Plasmodium berghei PBANKA_0930300 – GTP-binding nuclear protein RAN/TC4, putative

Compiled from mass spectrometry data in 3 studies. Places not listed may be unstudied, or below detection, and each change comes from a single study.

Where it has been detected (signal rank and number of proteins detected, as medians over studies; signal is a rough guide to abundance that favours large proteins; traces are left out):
- zygotes	rank 54 of 1200 (1 study)
- schizonts	rank 210 of 1800 (1 study)
- salivary gland (Anopheles gambiae with Plasmodium berghei)	rank 1200 of 3000 (1 study)

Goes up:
- Plasmodium berghei infection vs uninfected, in salivary glands of adult female Anopheles gambiae mosquitoes: quantified only in P. berghei infected (n=3)